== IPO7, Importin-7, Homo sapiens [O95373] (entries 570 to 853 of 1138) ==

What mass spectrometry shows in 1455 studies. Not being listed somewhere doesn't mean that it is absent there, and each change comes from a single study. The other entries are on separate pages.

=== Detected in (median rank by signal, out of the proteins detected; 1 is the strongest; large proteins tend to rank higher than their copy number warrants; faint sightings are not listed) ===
• temporal cortex; no. 1200 of 4800 (2 studies, 1000 to 1400)
• C1R cells; no. 830 of 2200 (1 study)
• iPSC-derived retinal pigment epithelium; no. 1500 of 7600 (1 study)
• HCT-15 cells; no. 1400 of 5900 (2 studies, 410 to 2300)
• peripheral blood AML blasts; no. 1300 of 5500 (1 study)
• CHME3 cells; no. 1100 of 3800 (1 study)
• skull bone marrow; no. 1200 of 4300 (1 study)
• cortical neurons; no. 830 of 2200 (1 study)
• brainstem; no. 1100 of 4000 (1 study)
• adipocytes; no. 1100 of 3700 (2 studies, 580 to 1600)
• HMEC-1 cells; no. 1000 of 3300 (1 study)
• NUGC-4 cells; no. 860 of 2300 (1 study)
• IMR-90 cells; no. 1500 of 7500 (1 study)
• Merkel cell carcinoma xenograft tumor (Homo sapiens with Mus musculus); no. 1900 of 11000 (1 study)
• paraganglioma; no. 1100 of 3500 (1 study)
• HEK293T cells (Homo sapiens with Human immunodeficiency virus 2); no. 510 of 810 (1 study)
• endometrial organoids; no. 580 of 1100 (1 study)
• urinary bladder; no. 1200 of 4600 (1 study)
• HMC3 cells; no. 1600 of 8100 (2 studies, 460 to 2800)
• microglia; no. 1500 of 7200 (1 study)
• peripheral blood mononuclear cells; no. 1400 of 5900 (5 studies, 1100 to 2200)
• KM12C cells; no. 1500 of 6800 (1 study)
• breast; no. 1400 of 5900 (3 studies, 1200 to 1700)
• Ishikawa cells; no. 1300 of 5400 (2 studies, 900 to 1800)
• thymus; no. 1000 of 3100 (1 study)
• pancreatic tumor; no. 1300 of 5100 (4 studies, 1200 to 1800)
• right ventricle myocardium; no. 940 of 2600 (1 study)
• nasal epithelium ALI culture (Homo sapiens with Severe acute respiratory syndrome coronavirus 2); no. 1200 of 4300 (1 study)
• white matter; no. 1000 of 3100 (4 studies, 500 to 1600)
• pheochromocytoma cells; no. 1100 of 3600 (1 study)
• SiHa cells; no. 710 of 1400 (1 study)
• OMM2.5 cells; no. 1100 of 3400 (1 study)
• OE19 cells; no. 1100 of 3200 (1 study)
• MUTZ-3 cells; no. 1200 of 4200 (1 study)
• HLE-B3 cells; no. 1300 of 4600 (1 study)
• esophageal epithelium; no. 950 of 2500 (1 study)
• CD8+ CAR-T cells; no. 1500 of 6400 (1 study)
• pancreatic tumor epithelium; no. 1100 of 3200 (1 study)
• thrombus; no. 670 of 1200 (1 study)
• SeAx cells; no. 1100 of 3500 (1 study)
• CD4+CCR6+ T cells; no. 1400 of 5000 (1 study)
• iPSC-derived skeletal muscle cells; no. 660 of 1200 (1 study)
• mature monocyte-derived dendritic cells; no. 1200 of 3800 (1 study)
• RKO cells; no. 1400 of 5600 (8 studies, middle half 1300 to 1800)
• nasal secretions; no. 720 of 1400 (1 study)
• cytotrophoblast progenitor cells; no. 1000 of 2900 (1 study)
• subcutaneous adipose tissue; no. 1200 of 3900 (3 studies, 1100 to 1900)
• colon mucosa; no. 1200 of 3700 (4 studies, 1100 to 1500)
• nasal epithelium ALI culture; no. 1300 of 4300 (1 study)
• mesangial cells; no. 1600 of 6800 (1 study)
• skeletal muscle organoids; no. 590 of 920 (1 study)
• chronic lymphocytic leukemia cells; no. 1200 of 3800 (3 studies, 920 to 2100)
• brown adipocytes; no. 1100 of 3100 (1 study)
• breast tumor; no. 1300 of 4100 (7 studies, 1000 to 2600)
• cerebral cortex; no. 1500 of 5500 (5 studies, 1200 to 2500)
• adrenal medulla; no. 970 of 2400 (1 study)
• SNU-475 cells; no. 630 of 1000 (1 study)
• SW480 and SW620 cells; no. 1200 of 3700 (1 study)
• primary hepatocytes; no. 1500 of 5400 (2 studies, 1200 to 1700)
• KM12L4a cells; no. 1500 of 5600 (1 study)
• high-grade glioma; no. 1200 of 3500 (2 studies, 910 to 1400)
• articular chondrocytes; no. 1700 of 7200 (1 study)
• cerebellum; no. 1200 of 3700 (5 studies, 740 to 1700)
• ReN-derived astrocytes; no. 970 of 2300 (1 study)
• peripheral blood leukocytes; no. 1300 of 4100 (1 study)
• HK-2 cells (Homo sapiens with Severe acute respiratory syndrome coronavirus 2); no. 1300 of 4300 (1 study)
• ovarian carcinoma; no. 1300 of 4400 (1 study)
• AML blasts; no. 1400 of 5000 (1 study)
• left ventricle myocardium; no. 1000 of 2700 (1 study)
• cardiac organoids; no. 1500 of 5200 (2 studies, 1100 to 1800)
• iPSC-derived macrophages; no. 1400 of 4500 (4 studies, 1000 to 1700)
• KURAMOCHI cells; no. 1500 of 5100 (1 study)
• double-positive cells; no. 1500 of 5800 (1 study)
• brain; no. 1500 of 5100 (3 studies, 790 to 2000)
• colon submucosa/wall; no. 1100 of 3000 (1 study)
• iPSC-derived neural stem cells; no. 800 of 1500 (1 study)
• oocytes; no. 900 of 1900 (1 study)
• iPSC-derived dopaminergic neurons; no. 1900 of 8800 (1 study)
• tumor interstitial fluid; no. 980 of 2200 (1 study)
• pancreatic β-like cell spheroids; no. 1000 of 2400 (1 study)
• cardiac fibroblasts; no. 1200 of 3200 (2 studies, 700 to 1700)
• SCC-25 cells; no. 1200 of 3300 (1 study)
• bone marrow leukemic blasts; no. 980 of 2200 (1 study)
• HBLAK cells; no. 1000 of 2400 (1 study)
• amnion; no. 970 of 2100 (1 study)
• WM-266-4 cells; no. 1000 of 2500 (1 study)
• adipose tissue mast cells; no. 1200 of 3000 (1 study)
• WI-38 cells; no. 1100 of 2500 (1 study)
• pancreatic islets; no. 1500 of 4700 (3 studies, 1400 to 2300)
• diffuse intrinsic pontine glioma cells; no. 1100 of 2600 (1 study)
• astrocytes (Homo sapiens with Severe acute respiratory syndrome coronavirus 2); no. 1600 of 5600 (1 study)
• HCC1937 cells; no. 1400 of 4100 (1 study)
• mitral valve; no. 1200 of 3000 (1 study)
• iPSC-derived neural stem cells (Homo sapiens with Dengue virus); no. 830 of 1500 (1 study)
• type 1 skeletal muscle fibers; no. 940 of 1900 (1 study)
• pancreas; no. 1400 of 4400 (4 studies, 1300 to 2100)
• oral squamous cell carcinoma; no. 1500 of 4600 (1 study)
• OV231 cells; no. 1800 of 7200 (1 study)
• head and neck squamous cell carcinoma tumor; no. 2100 of 9200 (1 study)
• skin mast cells; no. 1200 of 2900 (1 study)
• exocrine pancreas parenchyma; no. 1100 of 2500 (1 study)
• hippocampus; no. 1400 of 4200 (3 studies, 970 to 2800)
• occipital artery; no. 1400 of 4200 (1 study)
• mobilized peripheral blood CD34+ cells; no. 2000 of 8300 (1 study)
• 3D intestinal model; no. 720 of 1100 (1 study)
• carotid atherosclerotic plaque; no. 1500 of 4400 (1 study)
• BeWo b30 cells; no. 1400 of 4000 (1 study)
• myocardium; no. 1200 of 2800 (1 study)
• mature monocyte-derived dendritic cells (Homo sapiens with human herpesvirus 1); no. 1400 of 3800 (1 study)
• left ventricle; no. 1600 of 5000 (5 studies, 970 to 2200)
• teratoma; no. 1300 of 3400 (1 study)
• MDA-MB-436 cells; no. 900 of 1600 (1 study)
• neurons; no. 1700 of 5800 (1 study)
• testis; no. 1700 of 5700 (1 study)
• pancreatic neuroendocrine neoplasm; no. 1900 of 7000 (1 study)
• astrocytes (Homo sapiens with Human immunodeficiency virus 1 with Severe acute respiratory syndrome coronavirus 2); no. 1700 of 5600 (1 study)
• colon; no. 1500 of 4400 (7 studies, 1200 to 1900)
• iPSC-derived neural stem cells (Homo sapiens with Zika virus); no. 870 of 1500 (1 study)
• HK-2 cells; no. 1500 of 4600 (2 studies, 1400 to 1700)
• Burkitt lymphoma tumor; no. 1600 of 4900 (1 study)
• H1944 cells; no. 1200 of 2700 (1 study)
• anterior lens capsule; no. 1700 of 5500 (1 study)
• sperm; no. 1500 of 4000 (7 studies, 740 to 2400)
• iPSC-derived midbrain dopaminergic neurons; no. 1900 of 6800 (2 studies, 1300 to 2500)
• leukemic stem/progenitor cells; no. 2000 of 7800 (1 study)
• CD8+ T cells; no. 1200 of 2600 (3 studies, 740 to 1500)
• CD34+ hematopoietic stem/progenitor cells; no. 1900 of 7000 (1 study)
• prefrontal cortex; no. 1600 of 5000 (2 studies, 990 to 2300)
• CaOV3 cells; no. 1700 of 5000 (1 study)
• mural thrombus; no. 970 of 1700 (1 study)
• epidermal keratinocytes; no. 1400 of 3400 (2 studies, 1300 to 1400)
• proximal tubular epithelial cells; no. 1900 of 6400 (1 study)
• Purkinje cells; no. 1400 of 3400 (1 study)
• epidermis; no. 1100 of 2300 (3 studies, 820 to 1200)
• myospheres; no. 1200 of 2500 (1 study)
• cardiac microtissue; no. 1400 of 3300 (1 study)
• colorectal adenoma; no. 1700 of 5200 (2 studies, 1600 to 1800)
• CD8+ T cell clones; no. 1300 of 2800 (1 study)
• T2 cells; no. 1600 of 4700 (1 study)
• colon goblet cells; no. 2000 of 6800 (1 study)
• skeletal muscle; no. 1200 of 2400 (13 studies, middle half 1100 to 1400)
• Huh7 cells (Homo sapiens with Zika virus); no. 1000 of 1800 (1 study)
• HCA2 fibroblasts; no. 1100 of 2000 (1 study)
• kidney cortex; no. 1600 of 4600 (2 studies, 1300 to 2000)
• olfactory mucosa; no. 1400 of 3300 (1 study)
• temporal artery; no. 1600 of 4200 (1 study)
• menstrual blood-derived mesenchymal stem cells; no. 870 of 1300 (1 study)
• stem cell-derived islets; no. 1700 of 4700 (1 study)
• macrophages; no. 1500 of 3600 (2 studies, 1100 to 1900)
• carotid artery; no. 1100 of 2200 (1 study)
• air-liquid interface bronchial epithelial cultures (Homo sapiens with Rhinovirus C); no. 1100 of 1900 (1 study)
• brainstem organoids; no. 1400 of 3000 (1 study)
• CuFi-5 cells; no. 1500 of 3700 (1 study)
• thoracic aorta; no. 2100 of 6800 (1 study)
• femoral artery; no. 1500 of 3600 (1 study)
• ocular surface; no. 1000 of 1600 (1 study)
• kidney tubules; no. 1800 of 5000 (1 study)
• right atrial appendage; no. 1600 of 3900 (1 study)
• skin; no. 1500 of 3400 (9 studies, middle half 1300 to 1600)
• skeletal muscle fibers; no. 1200 of 2300 (2 studies, 920 to 1500)
• OMM2.3 cells; no. 1400 of 3300 (1 study)
• prostate tumor xenograft; no. 980 of 1500 (1 study)
• kidney tubulointerstitium; no. 2100 of 6800 (1 study)
• liver; no. 1800 of 4800 (17 studies, middle half 1400 to 2400)
• KM12SM cells; no. 2100 of 6700 (1 study)
• kidney organoids; no. 1600 of 3800 (2 studies, 1500 to 1700)
• transplanted colon organoids; no. 1800 of 4700 (1 study)
• bile duct; no. 1800 of 4600 (1 study)
• infrarenal aorta; no. 1300 of 2300 (1 study)
• liver spheroids; no. 2000 of 5900 (1 study)
• blood neutrophils; no. 1600 of 3800 (7 studies, 1300 to 2200)
• SU-DIPGXIII cells; no. 1300 of 2600 (1 study)
• esophagus; no. 1500 of 3400 (5 studies, 160 to 2200)
• 1411H cells; no. 1200 of 2100 (1 study)
• vertebra bone marrow; no. 1900 of 5400 (1 study)
• pancreatic tumor stroma; no. 1200 of 1900 (1 study)
• C3A cells; no. 1500 of 3400 (1 study)
• induced hepatocytes; no. 2000 of 5900 (1 study)
• sonicate fluid; no. 1400 of 2700 (1 study)
• tear fluid; no. 1400 of 3000 (3 studies, 690 to 1600)
• cartilage chondrocytes; no. 1500 of 3100 (1 study)
• visceral adipose tissue; no. 1300 of 2400 (2 studies)
• dorsolateral prefrontal cortex; no. 1400 of 2800 (1 study)
• occipital cortex; no. 1700 of 3800 (1 study)
• pelvis; no. 2000 of 5400 (1 study)
• monocytes (Homo sapiens with Zika virus); no. 1400 of 2800 (1 study)
• temporal lobe; no. 1700 of 3800 (1 study)
• right atrium; no. 2000 of 5200 (2 studies, 1900 to 2100)
• Huh7 cells (Homo sapiens with Dengue virus); no. 1200 of 1800 (1 study)
• frontal cortex; no. 1700 of 3900 (4 studies, 680 to 1900)
• hepatocyte spheroids; no. 1600 of 3200 (3 studies, 1500 to 2000)
• thyroid gland; no. 1800 of 4100 (2 studies, 1600 to 1900)
• alveolar type 2 epithelial cells; no. 1400 of 2600 (1 study)
• differentiated neurons; no. 1600 of 3200 (1 study)
• meningioma; no. 1300 of 2100 (1 study)
• Huh7 cells (Homo sapiens with Poliovirus); no. 1200 of 1800 (1 study)
• skull; no. 2000 of 5100 (1 study)
• vertebra; no. 2100 of 5700 (1 study)
• amygdala; no. 1200 of 1700 (1 study)
• SNU-C5 cells (Homo sapiens with Escherichia coli); no. 2700 of 9100 (1 study)
• left atrium; no. 2000 of 5300 (1 study)
• luminal progenitor cells; no. 2200 of 5800 (1 study)
• tumor-associated macrophages; no. 1900 of 4700 (2 studies, 860 to 3000)
• HepaRG cells; no. 1400 of 2300 (2 studies, 1200 to 1500)
• skin tumor; no. 2300 of 6500 (1 study)
• adrenal gland; no. 2300 of 6300 (3 studies, 1900 to 3200)
• placental villi (Homo sapiens with Zika virus); no. 1600 of 3200 (1 study)
• heart; no. 1700 of 3500 (4 studies, 1400 to 2900)
• conventional CD4+ T cells; no. 1600 of 3000 (1 study)
• AMO-1 cells; no. 2100 of 5300 (1 study)
• breast cell lines; no. 1400 of 2300 (1 study)
• SNU-C5 cells; no. 2600 of 8000 (1 study)
• skin-derived mast cells; no. 1900 of 4100 (1 study)
• monocytes; no. 1600 of 2800 (3 studies, 830 to 1800)
• N/TERT-1 keratinocytes; no. 2400 of 6900 (1 study)
• pelvis bone marrow; no. 2200 of 5500 (1 study)
• amniotic fluid cells; no. 1500 of 2700 (1 study)
• KMS-34 cells; no. 2000 of 4700 (1 study)
• parietal cortex; no. 1800 of 3700 (1 study)
• tonsil; no. 1800 of 3600 (2 studies, 1500 to 2000)
• jejunal mucosa; no. 2400 of 6400 (1 study)
• HSC-6 cells; no. 1700 of 3200 (1 study)
• tumor; no. 2400 of 6200 (1 study)
• regulatory T cells; no. 1700 of 3100 (1 study)
• kidney; no. 2000 of 4200 (4 studies, 1300 to 2800)
• umbilical cord blood; no. 1400 of 2200 (1 study)
• trigeminal ganglion; no. 1500 of 2300 (1 study)
• appendix; no. 1400 of 2000 (1 study)
• monocyte-derived dendritic cells; no. 1400 of 2100 (1 study)
• thyroid; no. 1400 of 1900 (1 study)
• low-grade serous ovarian carcinoma cell lines; no. 2300 of 5500 (1 study)
• medulla oblongata; no. 1700 of 2900 (1 study)
• placental villi; no. 1800 of 3200 (1 study)
• fibroblasts (Homo sapiens with Human betaherpesvirus 5); no. 2600 of 6900 (1 study)
• exocrine pancreas; no. 2400 of 5800 (2 studies, 1500 to 3300)
• craniopharyngioma; no. 1900 of 3600 (1 study)
• substantia nigra; no. 2300 of 5000 (2 studies, 1400 to 3100)
• choroid plexus organoids; no. 2500 of 6300 (1 study)
• VL-17A cells; no. 2500 of 6100 (1 study)
• spleen; no. 1800 of 3200 (1 study)
• muscle-tendon tissue; no. 1700 of 3000 (1 study)
• synovial membrane; no. 2700 of 7000 (1 study)
• RC-K8 cells; no. 2800 of 7800 (1 study)
• rectal cancer; no. 2000 of 4000 (1 study)
• OCI cells; no. 1700 of 2900 (1 study)
• aortic valve; no. 2000 of 3800 (1 study)
• epithelium overlying fibroblastic foci; no. 1600 of 2500 (1 study)
• aortic smooth muscle cells; no. 2400 of 5300 (1 study)
• hepatocytes; no. 2100 of 4100 (7 studies, 1700 to 3300)
• valve interstitial cells; no. 2900 of 7600 (1 study)
• jejunal enterocytes; no. 2600 of 6200 (1 study)
• stratum corneum; no. 2000 of 3500 (1 study)
• endometrium; no. 2100 of 4000 (1 study)
• soleus muscle; no. 2400 of 4700 (2 studies, 1700 to 3000)
• small airway; no. 1800 of 2600 (1 study)
• KM12 cells; no. 2900 of 6700 (1 study)
• neutrophils; no. 2000 of 3200 (3 studies, 1000 to 2400)
• ileum; no. 2100 of 3500 (1 study)
• sensorimotor cortex; no. 2100 of 3200 (1 study)
• CD3+ T cells; no. 2100 of 3100 (1 study)
• middle temporal gyrus; no. 2200 of 3200 (1 study)
• honeycomb cyst airway; no. 2400 of 3500 (1 study)
• intermediate monocytes; no. 2600 of 4100 (1 study)
• PEO1 cells; no. 3300 of 6300 (1 study)
• mammary epithelial and breast cancer cell lines; no. 2900 of 4300 (1 study)

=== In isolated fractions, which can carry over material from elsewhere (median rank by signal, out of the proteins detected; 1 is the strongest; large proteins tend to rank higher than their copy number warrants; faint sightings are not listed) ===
• SHEP21N cells, membranes; no. 16 of 3200 (1 study)
• MDA-MB-231 cells, sheddome supernatant; no. 50 of 2100 (1 study)
• DiFi cells, extracellular nanoparticles; no. 47 of 1300 (1 study)
• PANC-1 cells, cell surface; no. 80 of 1400 (1 study)
• RT4 cells, amyloid fraction; no. 79 of 1300 (1 study)
• C-33 A cells, cytoplasm; no. 130 of 2300 (1 study)
• HEK293 cells, cytosol; no. 180 of 3500 (1 study)
• MIA PaCa-2 cells, cell surface; no. 130 of 1300 (1 study)
• HEK293T cells, FUS droplets; no. 180 of 2400 (1 study)
• rhabdomyosarcoma cells, membranes; no. 260 of 4500 (1 study)
• HT-1197 cells, amyloid fraction; no. 160 of 1500 (1 study)
• fibroblasts, cytosol (Homo sapiens with Murine respirovirus); no. 320 of 5900 (1 study)
• MHCC97L cells, extracellular vesicles; no. 160 of 1500 (1 study)
• keratinocytes, integrin adhesion complexes; no. 170 of 1500 (1 study)
• fibroblasts, cytosol; no. 350 of 6100 (1 study)
• PANC-1 cells, culture medium; no. 210 of 2200 (2 studies, 160 to 260)
• MHCCLM3 cells, extracellular vesicles; no. 180 of 1500 (1 study)
• PANC-1 cells, extracellular vesicles; no. 230 of 2500 (1 study)
• Capan-2 cells, culture medium; no. 120 of 560 (1 study)